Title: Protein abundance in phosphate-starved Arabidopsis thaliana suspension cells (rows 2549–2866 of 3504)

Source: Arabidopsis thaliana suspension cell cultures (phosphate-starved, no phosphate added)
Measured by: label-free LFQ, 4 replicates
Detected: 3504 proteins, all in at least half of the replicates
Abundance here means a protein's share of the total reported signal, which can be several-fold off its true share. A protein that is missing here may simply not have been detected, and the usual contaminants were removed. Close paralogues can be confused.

Cyclic phosphodiesterase (At4g18930): 21 ppm, detected in 3 of 4; FACT complex subunit SSRP1 (SSRP1): 21 ppm, detected in 3 of 4; SNARE-interacting protein KEULE (KEU): 21 ppm; DnaJ and myb-like DNA-binding domain-containing protein (AT5G06110): 21 ppm; Serine/threonine-protein kinase 12 (BHP): 21 ppm, detected in 3 of 4; Large ribosomal subunit protein bL9c (RPL9): 21 ppm; Proteasome subunit alpha type-6-B (PAA2): 21 ppm; Protein BCCIP homolog (At2g44510): 21 ppm; Serine/threonine-protein kinase TIO (TIO): 21 ppm; Cysteine protease RD19A (RD19A): 21 ppm; Eukaryotic translation initiation factor eIF2A family protein (AT1G73180): 21 ppm, detected in 3 of 4; Ubiquitin fusion degradation UFD1 family protein (AT4G15420): 21 ppm, detected in 3 of 4; Hydroxyacylglutathione hydrolase 2, mitochondrial (At2g31350): 21 ppm; Transmembrane 9 superfamily member 8 (TMN8): 21 ppm; SOUL heme-binding family protein (AT1G17100.1): 21 ppm; Alpha-L-fucosidase 2 (FUC95A): 21 ppm; Eukaryotic translation initiation factor 3 subunit D (TIF3D1): 20 ppm; Protein NRT1/ PTR FAMILY 8.1 (NPF8.1): 20 ppm; Proteasome subunit beta type-2-B (PBD2): 20 ppm, detected in 2 of 4; trigger factor (At3g25545): 20 ppm; Probable choline kinase 1 (CK1): 20 ppm; Vacuolar protein sorting-associated protein 45 homolog (VPS45): 20 ppm; ATP synthase subunit b, chloroplastic (atpF): 20 ppm, detected in 3 of 4; Exosome complex component RRP45A (RRP45A): 20 ppm; UDP-glucose 4-epimerase 4 (UGE4): 20 ppm, detected in 3 of 4; Purple acid phosphatase 18 (PAP18): 20 ppm; Nuclear pore complex protein NUP58 (NUP58): 20 ppm; Protein CTR9 homolog (VIP6): 20 ppm; SEC-C motif protein (At3g04950): 20 ppm.
S-adenosyl-L-methionine-dependent tRNA 4-demethylwyosine synthase (TYW1): 20 ppm; DNA-directed RNA polymerase I subunit 1 (NRPA1): 20 ppm; AT-rich interactive domain-containing protein 3 (ARID3): 20 ppm; Proliferating cell nuclear antigen 2 (PCNA2): 20 ppm; Nucleic acid-binding%2C OB-fold-like protein (At2g33845): 20 ppm; Eukaryotic initiation factor 4A-1 (EIF4A1): 20 ppm, detected in 3 of 4; DNA-directed RNA polymerase family protein (AT1G60850.4): 20 ppm; spindle assembly abnormal protein (At3g22520): 20 ppm; inositol-1%2C4%2C5-trisphosphate 5-phosphatase (AT5G54870.1): 20 ppm; Lysine-specific demethylase JMJ27 (JMJ27): 20 ppm; Tetratricopeptide repeat (TPR)-like superfamily protein (AT5G35430.1): 20 ppm; DNA-binding enhancer protein-like protein (At3g06610): 20 ppm; NAD(P)-binding Rossmann-fold superfamily protein (At5g58490): 20 ppm; microsomal glutathione s-transferase (AT1G65820): 20 ppm, detected in 3 of 4; Serine/arginine-rich splicing factor RS2Z32 (RS2Z32): 20 ppm; 1,4-alpha-glucan-branching enzyme 2-2, chloroplastic/amyloplastic (SBE2.2): 20 ppm; Flavone 3'-O-methyltransferase 1 (OMT1): 20 ppm; nucleolar protein (AT1G63810): 20 ppm; AT5G23200.1: 20 ppm; Ras-related protein RABD2a (RABD2A): 20 ppm; defective in cullin neddylation protein (DUF298) (AT1G15860): 20 ppm; DNA-binding protein (At2g03270): 20 ppm; transducin family protein / WD-40 repeat family protein (AT4G04940): 20 ppm, detected in 3 of 4; Periodic tryptophan protein 2 (PWP2): 20 ppm; E3 ubiquitin-protein ligase ORTHRUS 1 (ORTH1): 20 ppm; transmembrane protein (At2g34585): 20 ppm, detected in 3 of 4; coiled-coil protein (AT2G27900): 20 ppm; V-type proton ATPase subunit F (VHA-F): 19 ppm, detected in 3 of 4; Heat shock 70 kDa protein 8 (HSP70-8): 19 ppm, detected in 3 of 4.
F-box protein At3g58530 (At3g58530): 19 ppm; Methionine aminopeptidase 1B, chloroplastic (MAP1B): 19 ppm; Nucleoside diphosphate kinase II, chloroplastic (NDPK2): 19 ppm; Protein RETARDED ROOT GROWTH-LIKE (RRL): 19 ppm; pre-rRNA-processing TSR1-like protein (At1g42440): 19 ppm; Ultraviolet-B receptor UVR8 (UVR8): 19 ppm, detected in 3 of 4; NAD(P)-binding Rossmann-fold superfamily protein (At3g26770): 19 ppm; Chorismate mutase 3, chloroplastic (CM3): 19 ppm, detected in 3 of 4; Probable amino-acid acetyltransferase NAGS1, chloroplastic (NAGS1): 19 ppm; BEACH domain-containing protein C2 (BCHC2): 19 ppm; Clathrin interactor EPSIN 1 (EPSIN1): 19 ppm, detected in 3 of 4; Ubiquitin-like modifier-activating enzyme atg7 (ATG7): 19 ppm; Alkaline/neutral invertase E, chloroplastic (INVE): 19 ppm; Bifunctional bis(5'-adenosyl)-triphosphatase/adenylylsulfatase FHIT (FHIT): 19 ppm; 26S proteasome regulatory subunit (AT5G57950): 19 ppm, detected in 3 of 4; WD repeat protein (At1g71780): 19 ppm; P-loop containing nucleoside triphosphate hydrolases superfamily protein (AT1G03030): 19 ppm; exocyst subunit exo70 family protein F1 (At5g50380): 19 ppm; Pentatricopeptide repeat-containing protein At4g01990, mitochondrial (At4g01990): 19 ppm; Class-II DAHP synthetase family protein (At1g22410): 19 ppm; Molybdenum cofactor sulfurase family protein (AT5G44720): 19 ppm; Multiprotein-bridging factor 1a (MBF1A): 19 ppm; Transducin/WD40 repeat-like superfamily protein (AT1G15470): 19 ppm; Metallopeptidase M24 family protein (At4g29490): 19 ppm; Phosphatidylinositol 3- and 4-kinase family protein with FAT domain-containing protein (AT4G36080): 19 ppm; UBP1-associated protein 2A (UBA2A): 19 ppm; Ubiquitin receptor RAD23c (RAD23C): 19 ppm; RING/U-box superfamily protein (At3g62240): 19 ppm; Cleavage and polyadenylation specificity factor subunit 1 (CPSF160): 19 ppm.
PLASMODESMATA CALLOSE-BINDING PROTEIN 4 (PDCB4/At1g26450): 19 ppm; ubiquitin-associated (UBA)/TS-N domain-containing protein (At2g12550): 19 ppm; Cytoplasmic tRNA 2-thiolation protein 2 (CTU2): 19 ppm; Zinc finger CCCH domain-containing protein 4 (At1g07360/At2g29580/At5g07060): 19 ppm; Protein TRIGALACTOSYLDIACYLGLYCEROL 4, chloroplastic (TGD4): 19 ppm; (thale cress) hypothetical protein (At1g13690): 19 ppm; Splicing factor U2af small subunit B (U2AF35B): 19 ppm; Glucan endo-1,3-beta-glucosidase 10 (At5g42100): 19 ppm; Mitogen-activated protein kinase 8 (MPK8): 19 ppm; E3 ubiquitin-protein ligase At1g63170 (At1g63170): 18 ppm, detected in 3 of 4; Polyprenal reductase 2 (PPRD2): 18 ppm; neurochondrin family protein (At4g32050): 18 ppm; LysM domain-containing GPI-anchored protein 1 (LYM1): 18 ppm; Cellulose synthase A catalytic subunit 1 [UDP-forming] (CESA1): 18 ppm; Protein BOLA4, chloroplastic/mitochondrial (BOLA4): 18 ppm; Pre-mRNA-splicing factor ATP-dependent RNA helicase DEAH1 (ESP3): 18 ppm; Calcium-dependent lipid-binding (CaLB domain) family protein (AT5G55530): 18 ppm; Protein VACUOLELESS1 (VCL1): 18 ppm; DEAD-box ATP-dependent RNA helicase 24 (RH24): 18 ppm; RNA binding (RRM/RBD/RNP motifs) family protein (AT3G12640): 18 ppm; Structural maintenance of chromosomes protein 4 (SMC4): 18 ppm; Ribosomal protein L1p/L10e family (At3g58660): 18 ppm; Protein ELC (ELC): 18 ppm; Splicing factor U2af large subunit B (U2AF65B): 18 ppm; Amine oxidase [copper-containing] gamma 1 (CuAOgamma1): 18 ppm; glycine-rich protein (At3g29075): 18 ppm; Amidase 1 (AMI1): 18 ppm; DEAD-box ATP-dependent RNA helicase 28 (RH28): 18 ppm, detected in 3 of 4; BAG family molecular chaperone regulator 8, chloroplastic (BAG1): 18 ppm.
Probable methyltransferase PMT3 (At4g14360): 18 ppm; Beta-galactosidase 3 (BGAL3): 18 ppm; Cell division cycle 5-like protein (CDC5): 18 ppm; ACT domain-containing protein ACR12 (ACR12): 18 ppm; P-loop containing nucleoside triphosphate hydrolases superfamily protein (AT4G12790): 18 ppm; Phytanoyl-CoA dioxygenase (PAHX): 18 ppm; Exocyst complex component SEC8 (SEC8): 18 ppm; Clathrin light chain 3 (At3g51890): 18 ppm; Subtilisin-like protease SBT1.4 (SBT1.4): 18 ppm, detected in 3 of 4; alpha/beta-Hydrolases superfamily protein (AT3G47560): 18 ppm; Protein PEROXIN-4 (PEX4): 18 ppm, detected in 3 of 4; Ras-related protein RABG3c (RABG3C/RABG3D): 18 ppm; Uridine nucleosidase 1 (URH1): 18 ppm, detected in 3 of 4; Serine carboxypeptidase-like 50 (SCPL50): 18 ppm; Protein farnesyltransferase/geranylgeranyltransferase type-1 subunit alpha (FTA): 18 ppm; Prefoldin subunit 3 (PFD3): 18 ppm; Peptidyl-prolyl cis-trans isomerase PASTICCINO1 (PAS1): 18 ppm; mediator of RNA polymerase II transcription subunit 15a-like protein (AT1G15790): 18 ppm; 1-acyl-sn-glycerol-3-phosphate acyltransferase 2 (LPAT2): 18 ppm; Methylcrotonoyl-CoA carboxylase beta chain, mitochondrial (MCCB): 18 ppm; Maf-like protein (AT5G42770): 18 ppm; EKC/KEOPS complex subunit tprkb-like protein (At4g34412): 18 ppm, detected in 2 of 4; FAM91 carboxy-terminus protein (AT1G35220): 17 ppm; S-adenosyl-L-methionine-dependent methyltransferases superfamily protein (AT4G22530): 17 ppm; Probable alkaline/neutral invertase B (INVB): 17 ppm; NagB/RpiA/CoA transferase-like superfamily protein (AT1G48970): 17 ppm; Structural maintenance of chromosomes protein 2-1 (SMC2-1): 17 ppm; Ribosomal protein L9/RNase H1 (At5g53070): 17 ppm; Alpha-mannosidase 2 (GMII): 17 ppm.
Novel plant SNARE 12 (NPSN12/NPSN13): 17 ppm, detected in 3 of 4; Tropinone reductase homolog At5g06060 (At5g06060): 17 ppm; NEDD8-activating enzyme E1 regulatory subunit AXR1 (AXR1): 17 ppm, detected in 3 of 4; Hypersensitive-induced response protein 4 (HIR4): 17 ppm; Protein S-acyltransferase 24 (PAT24): 17 ppm; allyl alcohol dehydrogenase-like protein (At3g59840): 17 ppm; Calcium-transporting ATPase 4, plasma membrane-type (ACA4): 17 ppm; NAD-capped RNA hydrolase DXO1 (DXO1): 17 ppm; Cyclin-dependent kinase F-1 (CDKF-1): 17 ppm; Acyl-coenzyme A oxidase 2, peroxisomal (ACX2): 17 ppm; NHL domain-containing protein (AT3G07060.1): 17 ppm; Small COPII coat GTPase SAR1B (SAR1B): 17 ppm; Membrane-associated protein VIPP1, chloroplastic (VIPP1): 17 ppm; Uncharacterized protein At2g34460, chloroplastic (At2g34460): 17 ppm; Haloacid dehalogenase-like hydrolase domain-containing protein At2g33255 (At2g33255): 17 ppm; Cwf15 / Cwc15 cell cycle control family protein (AT3G13200.1): 17 ppm; Spermine synthase (SPMS): 17 ppm; Kinesin-like protein KIN-5D (KIN5D): 17 ppm; Surfeit locus protein 6 (AT5G05210): 17 ppm, detected in 3 of 4; Cytochrome f (petA): 17 ppm; YTH domain-containing protein ECT3 (ECT3): 17 ppm; Amine oxidase [copper-containing] zeta, peroxisomal (CuAOzeta): 17 ppm; Nicotinate phosphoribosyltransferase 2 (NAPRT2): 17 ppm; AFG1-like ATPase family protein (AT4G28070): 17 ppm; Single-stranded DNA-binding protein WHY2, mitochondrial (WHY2): 17 ppm; BRCA1-A complex subunit BRE-like protein (At5g42470): 17 ppm; Eukaryotic aspartyl protease family protein (AT1G03230.1): 17 ppm, detected in 3 of 4; Calcium-dependent lipid-binding (CaLB domain) family protein (AT1G50570): 16 ppm; GTP binding protein (At5g65960): 16 ppm.
Large ribosomal subunit protein uL24y (RPL26B): 16 ppm, detected in 3 of 4; Protein CASP (CASP): 16 ppm; Probable pectin methyltransferase QUA2 (QUA2): 16 ppm; Sucrose-phosphate synthase 4 (SPS4): 16 ppm; Protein IWS1 homolog 1 (IWS1): 16 ppm; ABC transporter A family member 9 (ABCA9/ABCA11/ABCA2): 16 ppm, detected in 3 of 4; cytochrome P450%2C family 705%2C subfamily A%2C polypeptide 19 (At3g20100): 16 ppm; D-lactate dehydrogenase [cytochrome], mitochondrial (DLD): 16 ppm; hAT transposon superfamily (AT3G22220): 16 ppm; Nuclear transport factor 2 (NTF2) family protein with RNA binding (RRM-RBD-RNP motifs) domain-containing protein (AT2G03640): 16 ppm; Cellulose synthase A catalytic subunit 6 [UDP-forming] (CESA6): 16 ppm; signal recognition particle receptor alpha subunit family protein (AT4G30600): 16 ppm; Choline/ethanolaminephosphotransferase 2 (AAPT2/AAPT1): 16 ppm; ABC transporter C family member 3 (ABCC3): 16 ppm; Thioredoxin superfamily protein (At5g14240): 16 ppm; alpha/beta-Hydrolases superfamily protein (At3g52570): 16 ppm; Ankyrin repeat family protein (At2g03430): 16 ppm, detected in 3 of 4; Putative MO25-like protein At4g17270 (At4g17270): 16 ppm; Beta carbonic anhydrase 5, chloroplastic (BCA5): 16 ppm; Glycosyl transferase family 4 protein (AT2G41490): 16 ppm, detected in 3 of 4; ATPase 11, plasma membrane-type (AHA11): 16 ppm, detected in 2 of 4; Uncharacterized protein (AT1G30880): 16 ppm, detected in 2 of 4; Methylcrotonoyl-CoA carboxylase subunit alpha, mitochondrial (MCCA): 16 ppm; Leucine-rich repeat (LRR) family protein (AT5G22320): 16 ppm, detected in 3 of 4; Glycosyl hydrolase family protein (AT5G04885): 16 ppm; Translin family protein (AT2G37020): 16 ppm, detected in 2 of 4; 5'-3' exoribonuclease 3 (XRN3): 16 ppm; Small RNA degrading nuclease 3 (SDN3): 16 ppm; Putative lipid phosphate phosphatase 3, chloroplastic (LPP3): 16 ppm, detected in 3 of 4.
xylem bark cysteine peptidase 3 (AT1G09850.1): 16 ppm; Transducin/WD40 repeat-like superfamily protein (AT3G50590.2): 16 ppm; Alpha-xylosidase 1 (XYL1): 16 ppm; Small ribosomal subunit protein uS14z/uS14y/uS14x (RPS29A): 16 ppm; zinc metalloproteinase aureolysin (At3g62920): 16 ppm; alpha-taxilin-like protein (AT5G50840): 16 ppm; Large ribosomal subunit protein uL24c (RPL24): 16 ppm, detected in 3 of 4; Mitochondrial intermembrane space import and assembly protein 40 homolog (MIA40): 16 ppm; zinc finger (Ran-binding) family protein (At1g48570): 16 ppm, detected in 3 of 4; Vacuolar fusion protein MON1 homolog (MON1): 16 ppm; Glucose-6-phosphate 1-dehydrogenase 3, chloroplastic (G6PD3): 15 ppm; Zim17-type zinc finger protein (At3g54826): 15 ppm, detected in 3 of 4; Peptidyl-prolyl cis-trans isomerase CYP18-1 (CYP18-1): 15 ppm, detected in 3 of 4; Probable cysteine protease RD21C (RD21C): 15 ppm; Bet1-like protein At4g14600 (At4g14600): 15 ppm, detected in 3 of 4; SLH domain protein (At3g25680): 15 ppm; Pyruvate dehydrogenase E1 component subunit beta-3, chloroplastic (E1-BETA-2/PDH-E1 BETA): 15 ppm, detected in 2 of 4; La-related protein 6B (LARP6B): 15 ppm; Zinc finger CCCH domain-containing protein 19 (NERD): 15 ppm; Probable carboxylesterase 4, mitochondrial (CXE4): 15 ppm, detected in 3 of 4; 25S rRNA (cytosine-C(5))-methyltransferase NOP2A (NOP2A): 15 ppm; Probable alkaline/neutral invertase D (INVD): 15 ppm; Survival protein SurE-like phosphatase/nucleotidase (AT1G72880): 15 ppm; DNA polymerase II subunit B4 (NF-YB11): 15 ppm; NAD(P)-binding Rossmann-fold superfamily protein (AT4G18810): 15 ppm; Cytokinin riboside 5'-monophosphate phosphoribohydrolase LOG8 (LOG8): 15 ppm; ATP synthase subunit delta, chloroplastic (ATPD): 15 ppm, detected in 3 of 4; SOUL heme-binding family protein (AT5G20140): 15 ppm, detected in 3 of 4; Protein RISC-INTERACTING CLEARING 3'-5' EXORIBONUCLEASE 2 (RICE2): 15 ppm, detected in 3 of 4.
embryo sac development arrest 7 (AT3G56990.2): 15 ppm; U4/U6 small nuclear ribonucleoprotein PRP4-like protein (LIS): 15 ppm; O-methyltransferase family protein (At1g33030): 15 ppm; Subtilisin-like protease SBT2.6 (SBT2.6): 15 ppm; Magnesium-chelatase subunit ChlD, chloroplastic (CHLD): 15 ppm; 4-alpha-glucanotransferase DPE1, chloroplastic/amyloplastic (DPE1): 15 ppm, detected in 3 of 4; Peroxidase 34 (PER34): 15 ppm; Octicosapeptide/Phox/Bem1p family protein (AT5G09620): 15 ppm, detected in 3 of 4; GPI-anchored adhesin-like protein (AT5G23890): 15 ppm; RNA-binding (RRM/RBD/RNP motifs) family protein (AT2G44710): 15 ppm; Peptidyl-tRNA hydrolase II (PTH2) family protein (AT3G03010): 15 ppm; G10 family protein (AT4G21110): 15 ppm; ATP-dependent Clp protease proteolytic subunit-related protein 2, chloroplastic (CLPR2): 15 ppm; Probable protein phosphatase 2C 39 (At3g15260): 15 ppm, detected in 3 of 4; Ubiquitin carboxyl-terminal hydrolase 4 (UBP4/UBP3): 15 ppm; ABC transporter C family member 1 (ABCC1): 15 ppm; U-box domain-containing protein 4 (PUB4): 15 ppm; Trans-Golgi network-localized SYP41-interacting protein 1 (TNO1): 15 ppm; Mitochondrial import receptor subunit TOM20-2 (TOM20-2): 15 ppm; Calvin cycle protein CP12-1, chloroplastic (CP12-1): 15 ppm; Regulatory-associated protein of TOR 1 (RAPTOR1): 15 ppm; Hyperosmolality-gated Ca2+ permeable channel 3.1 (OSCA3.1): 15 ppm; Ras-induced vulval development antagonist protein (AT4G02720.1): 15 ppm; IAA-amino acid hydrolase ILR1-like 1 (ILL1): 15 ppm; V-type proton ATPase subunit a2 (VHA-a2): 15 ppm; OBP3-responsive protein 4 (ORG4) (At2g06010): 15 ppm; nucleophosmin (AT4G29520.1): 15 ppm; Ubiquitin-conjugating enzyme E2 35 (UBC35): 15 ppm, detected in 3 of 4; DEAD-box ATP-dependent RNA helicase 47, mitochondrial (RH47): 15 ppm.
Peroxidase 28 (PER28): 15 ppm; Regulator of nonsense transcripts 1 homolog (UPF1): 15 ppm; ABC transporter C family member 14 (ABCC14): 15 ppm; E3 ubiquitin-protein ligase KEG (KEG): 15 ppm, detected in 3 of 4; Ferredoxin-thioredoxin reductase catalytic chain, chloroplastic (FTRC): 15 ppm; Factor of DNA methylation 1 (FDM1): 15 ppm; Peptide-N4-(N-acetyl-beta-glucosaminyl)asparagine amidase A protein (At3g14920): 14 ppm; Endoplasmic reticulum vesicle transporter protein (AT1G36050): 14 ppm, detected in 3 of 4; Calmodulin-like protein 11 (CML11): 14 ppm, detected in 2 of 4; Nucleic acid-binding%2C OB-fold-like protein (At3g18580): 14 ppm, detected in 2 of 4; transmembrane protein (At2g25270): 14 ppm; 5'-methylthioadenosine/S-adenosylhomocysteine nucleosidase (MTN2): 14 ppm; DNA polymerase I A, chloroplastic/mitochondrial (POLIA): 14 ppm; DnaJ homolog subfamily C GRV2 (GRV2): 14 ppm; Protein ABCI7, chloroplastic (ABCI7): 14 ppm; VAMP-like protein YKT61 (YKT61): 14 ppm; Vacuolar sorting protein 18 (VPS18): 14 ppm; Serine/arginine-rich SC35-like splicing factor SCL30A (SCL30A): 14 ppm; Protein AIG2 C (AIG2C): 14 ppm; DEAD-box ATP-dependent RNA helicase 22 (RH22): 14 ppm, detected in 3 of 4; Small ribosomal subunit protein mS86 (RBG6): 14 ppm; Pantothenate kinase 2 (PANK2): 14 ppm; Conserved oligomeric Golgi complex subunit 5 (COG5): 14 ppm; MA3 DOMAIN-CONTAINING TRANSLATION REGULATORY FACTOR 2 (MRF2): 14 ppm; RNA-binding (RRM/RBD/RNP motifs) family protein (At2g18510): 14 ppm; Zinc finger CCCH domain-containing protein 17 (At2g02160): 14 ppm; 2-isopropylmalate synthase 2, chloroplastic (IPMS2): 14 ppm; GDP-L-fucose synthase 1 (GER1): 14 ppm; Cyclin-dependent kinase C-2 (CDKC-2/CDKC-1): 14 ppm.
ABC transporter B family member 28 (ABCB28): 14 ppm; Callose synthase 12 (CALS12): 14 ppm; E3 ubiquitin ligase BIG BROTHER-related (BBR): 14 ppm; Transducin/WD40 repeat-like superfamily protein (At1g65030): 14 ppm; tRNA-dihydrouridine(47) synthase [NAD(P)(+)]-like (At4g38890): 14 ppm; Eukaryotic aspartyl protease family protein (AT3G52500.1): 14 ppm; Phosphoribulokinase, chloroplastic (At1g32060): 14 ppm; saposin B domain-containing protein (At3g51730): 14 ppm, detected in 3 of 4; Sm-like protein LSM6A (LSM6A): 14 ppm; Small ribosomal subunit protein mS80 (rPPR6) (At3g02650): 14 ppm; DEAD-box ATP-dependent RNA helicase 39 (RH39): 14 ppm; Chaperone protein ClpB1 (CLPB1): 14 ppm; Sister chromatid cohesion protein PDS5 homolog E (PDS5E): 14 ppm, detected in 3 of 4; Protein KINESIN LIGHT CHAIN-RELATED 1 (KLCR1): 14 ppm; Dicarboxylate transporter 2.1, chloroplastic (DIT2-1): 14 ppm; RINT1-like protein MAG2 (MAG2): 14 ppm; Peroxisome biogenesis protein 22 (PEX22): 14 ppm; Signal peptidase complex subunit 2 (At2g39960): 14 ppm; Ribosome production factor 2 homolog (At3g23620): 14 ppm; NAP1-related protein 2 (NRP2): 14 ppm, detected in 2 of 4; MOB kinase activator-like 1A (MOB1A/MOB1B): 14 ppm; Probable rRNA-processing protein EBP2 homolog (EBP2): 14 ppm, detected in 2 of 4; Glutathione S-transferase family protein (AT5G42150.1): 14 ppm; 39S ribosomal protein (AT5G39600.1): 14 ppm; DNA polymerase alpha catalytic subunit (POLA): 14 ppm, detected in 3 of 4; 26S proteasome regulatory subunit 6A homolog B (RPT5B): 14 ppm; Importin subunit alpha-4 (IMPA4): 14 ppm; Photosystem I assembly factor PSA3, chloroplastic (PSA3): 14 ppm.